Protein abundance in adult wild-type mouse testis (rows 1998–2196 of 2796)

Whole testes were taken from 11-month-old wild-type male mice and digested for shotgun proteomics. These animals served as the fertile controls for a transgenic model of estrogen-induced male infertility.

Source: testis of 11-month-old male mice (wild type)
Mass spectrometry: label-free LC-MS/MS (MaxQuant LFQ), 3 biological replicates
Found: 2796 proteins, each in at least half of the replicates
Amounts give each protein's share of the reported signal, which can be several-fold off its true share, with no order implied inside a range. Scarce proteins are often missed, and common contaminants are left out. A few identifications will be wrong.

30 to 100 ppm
Acot2 (Acyl-coenzyme A thioesterase 2, mitochondrial); Acr (Acrosin); Actrt3 (Actin-related protein T3); Adi1 (Acireductone dioxygenase); Adpgk (ADP-dependent glucokinase); Aga (N(4)-(beta-N-acetylglucosaminyl)-L-asparaginase); Ak7 (Adenylate kinase 7); Ak8 (Adenylate kinase 8); Aoc3 (Amine oxidase [copper-containing] 3); Apoc1 (Apolipoprotein C-I); Aprt (Adenine phosphoribosyltransferase); Armc3 (Armadillo repeat-containing protein 3); Atl2 (Atlastin-2); Atp1b1 (Sodium/potassium-transporting ATPase subunit beta-1); Azgp1 (Zinc-alpha-2-glycoprotein); Bdh1 (D-beta-hydroxybutyrate dehydrogenase, mitochondrial); Boll (Protein boule-like); Cbr2 (Carbonyl reductase [NADPH] 2).
Cdk5 (Cyclin-dependent kinase 5); Cdkn2aip (CDKN2A-interacting protein); Cks2 (Cyclin-dependent kinases regulatory subunit 2); Cmas (N-acylneuraminate cytidylyltransferase); Cpne1 (Copine-1); Ctnnb1 (Catenin beta-1); Ctnnbl1 (Beta-catenin-like protein 1); Ddrgk1 (DDRGK domain-containing protein 1); Ddx42 (ATP-dependent RNA helicase DDX42); Dock7 (Dedicator of cytokinesis protein 7); Eea1 (Early endosome antigen 1); Eml2 (Echinoderm microtubule-associated protein-like 2); Exoc4 (Exocyst complex component 4); Exoc5 (Exocyst complex component 5); Fam170b (Protein FAM170B); Fip1l1 (Pre-mRNA 3'-end-processing factor FIP1); Fkbp8 (Peptidyl-prolyl cis-trans isomerase FKBP8); Gk (Glycerol kinase).
Gmppb (Mannose-1-phosphate guanylyltransferase catalytic subunit beta); Gss (Glutathione synthetase); Hmox1 (Heme oxygenase 1); Ift70a2/Ift70b/Ift70a1 (Intraflagellar transport protein 70A2); Ik (Protein Red); Ipo9 (Importin-9); Khdrbs3 (KH domain-containing, RNA-binding, signal transduction-associated protein 3); Klc4 (Kinesin light chain 4); Kras (GTPase KRas); Lamtor1 (Ragulator complex protein LAMTOR1); Lmnb2 (Lamin-B2); Lnpk (Endoplasmic reticulum junction formation protein lunapark); Lss (Lanosterol synthase); Mccc1 (Methylcrotonoyl-CoA carboxylase subunit alpha, mitochondrial); Mcm4 (DNA replication licensing factor MCM4); Memo1 (Protein MEMO1); Mtdh (Protein LYRIC); Myl4 (Myosin light chain 4).
Ndufa7 (NADH dehydrogenase [ubiquinone] 1 alpha subcomplex subunit 7); Ndufb3 (NADH dehydrogenase [ubiquinone] 1 beta subcomplex subunit 3); Nsun2 (RNA cytosine C(5)-methyltransferase NSUN2); Nt5c1b (Cytosolic 5'-nucleotidase 1B); Osbpl8 (Oxysterol-binding protein-related protein 8); Pacsin2 (Protein kinase C and casein kinase substrate in neurons protein 2); Papola/Papolb (Poly(A) polymerase alpha); Pex3 (Peroxisomal biogenesis factor 3); Pgam5 (Serine/threonine-protein phosphatase PGAM5, mitochondrial); Pole3 (DNA polymerase epsilon subunit 3); Ppp2r5c (Serine/threonine-protein phosphatase 2A 56 kDa regulatory subunit gamma isoform); Prss21 (Testisin); Psmg2 (Proteasome assembly chaperone 2); Ptges2 (Prostaglandin E synthase 2); Ptpn11 (Tyrosine-protein phosphatase non-receptor type 11); Ptpn23 (Tyrosine-protein phosphatase non-receptor type 23); Rab5a (Ras-related protein Rab-5A); Rab9a (Ras-related protein Rab-9A).
Rap1a (Ras-related protein Rap-1A); Rprd1b (Regulation of nuclear pre-mRNA domain-containing protein 1B); Rsu1 (Ras suppressor protein 1); Sec61a1/Sec61a2 (Protein transport protein Sec61 subunit alpha isoform 1); Sec62 (Translocation protein SEC62); Snrnp40 (U5 small nuclear ribonucleoprotein 40 kDa protein); Spag4 (Sperm-associated antigen 4 protein); Spag9 (C-Jun-amino-terminal kinase-interacting protein 4); Srpk2 (SRSF protein kinase 2); Stat1 (Signal transducer and activator of transcription 1); Sts (Steryl-sulfatase); Syngr4 (Synaptogyrin-4); Tcea1 (Transcription elongation factor A protein 1); Tdrp (Testis development-related protein); Tigar (Fructose-2,6-bisphosphatase TIGAR); Tpm4 (Tropomyosin alpha-4 chain); Tusc3 (Dolichyl-diphosphooligosaccharide--protein glycosyltransferase subunit TUSC3); Vps4b (Vacuolar protein sorting-associated protein 4B).
Xrn2 (5'-3' exoribonuclease 2).

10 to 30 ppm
Aarsd1 (Alanyl-tRNA editing protein Aarsd1); Abcf1 (ATP-binding cassette sub-family F member 1); Acyp2 (Acylphosphatase-2); Ahcyl2 (Putative adenosylhomocysteinase 3); Akap8 (A-kinase anchor protein 8); Aldh16a1 (Aldehyde dehydrogenase family 16 member A1); Ankfy1 (Rabankyrin-5); Ap3d1 (AP-3 complex subunit delta-1); Arpp19 (cAMP-regulated phosphoprotein 19); As3mt (Arsenite methyltransferase); Atp6v0a1 (V-type proton ATPase 116 kDa subunit a 1); Camk2d (Calcium/calmodulin-dependent protein kinase type II subunit delta); Capn11 (Calpain-11); Capza3 (F-actin-capping protein subunit alpha-3); Cbr4 (3-oxoacyl-[acyl-carrier-protein] reductase); Ccny (Cyclin-Y); Chmp2b (Charged multivesicular body protein 2b); Cog1 (Conserved oligomeric Golgi complex subunit 1); Col18a1 (Collagen alpha-1(XVIII) chain); Comtd1 (Catechol O-methyltransferase domain-containing protein 1); Cox6b1 (Cytochrome c oxidase subunit 6B1); Cst3 (Cystatin-C); Cst8 (Cystatin-8); Ctbp1 (C-terminal-binding protein 1); Ctsa (Lysosomal protective protein); Drg1 (Developmentally-regulated GTP-binding protein 1); Dynlt2 (Dynein light chain Tctex-type protein 2); Efcab2 (Dynein regulatory complex protein 8); Emc8 (ER membrane protein complex subunit 8); Enpp4 (Bis(5'-adenosyl)-triphosphatase enpp4).
Exoc7 (Exocyst complex component 7); Exosc5 (Exosome complex component RRP46); F2 (Prothrombin); Fmo2 (Dimethylaniline monooxygenase [N-oxide-forming] 2); Fnta (Protein farnesyltransferase/geranylgeranyltransferase type-1 subunit alpha); Galnt3 (Polypeptide N-acetylgalactosaminyltransferase 3); Gba1 (Lysosomal acid glucosylceramidase); Get4 (Golgi to ER traffic protein 4 homolog); Golga5 (Golgin subfamily A member 5); Grb2 (Growth factor receptor-bound protein 2); Gtf2e1 (General transcription factor IIE subunit 1); Gtf2i (General transcription factor II-I); Gtsf1l (Gametocyte-specific factor 1-like); H1-7 (Testis-specific H1 histone); Hddc3 (Guanosine-3',5'-bis(diphosphate) 3'-pyrophosphohydrolase MESH1); Hdhd3 (Haloacid dehalogenase-like hydrolase domain-containing protein 3); Hgs (Hepatocyte growth factor-regulated tyrosine kinase substrate); Hint2 (Adenosine 5'-monophosphoramidase HINT2); Hm13 (Signal peptide peptidase); Ist1 (IST1 homolog); Itih1 (Inter-alpha-trypsin inhibitor heavy chain H1); Kgd4 (Alpha-ketoglutarate dehydrogenase component 4); Kyat1 (Kynurenine--oxoglutarate transaminase 1); Lama1 (Laminin subunit alpha-1); Lsm3 (U6 snRNA-associated Sm-like protein LSm3); Mavs (Mitochondrial antiviral-signaling protein); Mcam (Cell surface glycoprotein MUC18); Mcts1 (Malignant T-cell-amplified sequence 1); Mgll (Monoglyceride lipase); Mme (Neprilysin).
Naalad2 (N-acetylated-alpha-linked acidic dipeptidase 2); Nfatc2ip (NFATC2-interacting protein); Nolc1 (Nucleolar and coiled-body phosphoprotein 1); Nup58 (Nucleoporin p58/p45); Osbpl9 (Oxysterol-binding protein-related protein 9); Pcnp (PEST proteolytic signal-containing nuclear protein); Pdlim3 (PDZ and LIM domain protein 3); Plrg1 (Pleiotropic regulator 1); Ppp1r12a (Protein phosphatase 1 regulatory subunit 12A); Prss45 (Inactive serine protease 45); Ptpdc1 (Protein tyrosine phosphatase domain-containing protein 1); Q8VCE4 (Uncharacterized protein C9orf40 homolog); Retreg2 (Reticulophagy regulator 2); Rmdn3 (Regulator of microtubule dynamics protein 3); Rnf114 (E3 ubiquitin-protein ligase RNF114); Rnf126 (E3 ubiquitin-protein ligase RNF126); Rnf7 (RING-box protein 2); Rps6ka3 (Ribosomal protein S6 kinase alpha-3); Sbno1 (Protein strawberry notch homolog 1); Sdhd (Succinate dehydrogenase [ubiquinone] cytochrome b small subunit, mitochondrial); Sec23b (Protein transport protein Sec23B); Sf3a2 (Splicing factor 3A subunit 2); Sgpl1 (Sphingosine-1-phosphate lyase 1); Shtn1 (Shootin-1); Slc16a7 (Monocarboxylate transporter 2); Slc27a3 (Long-chain fatty acid transport protein 3); Slc44a2 (Choline transporter-like protein 2); Smyd5 (Protein-lysine N-trimethyltransferase SMYD5); Snw1 (SNW domain-containing protein 1); Spam1 (Hyaluronidase PH-20).
Spata19 (Spermatogenesis-associated protein 19, mitochondrial); Susd2 (Sushi domain-containing protein 2); Synj2bp (Synaptojanin-2-binding protein); Tacc1 (Transforming acidic coiled-coil-containing protein 1); Tax1bp1 (Tax1-binding protein 1 homolog); Tfrc (Transferrin receptor protein 1); Timm13 (Mitochondrial import inner membrane translocase subunit Tim13); Tom1l2 (TOM1-like protein 2); Tomm22 (Mitochondrial import receptor subunit TOM22 homolog); Tomm40 (Mitochondrial import receptor subunit TOM40 homolog); Twf2 (Twinfilin-2); Txn2 (Thioredoxin, mitochondrial); Ube2v1 (Ubiquitin-conjugating enzyme E2 variant 1); Vcpip1 (Deubiquitinating protein VCPIP1); Vps13c (Intermembrane lipid transfer protein VPS13C); Wbp11 (WW domain-binding protein 11); Wbp2 (WW domain-binding protein 2); Zc3h14 (Zinc finger CCCH domain-containing protein 14).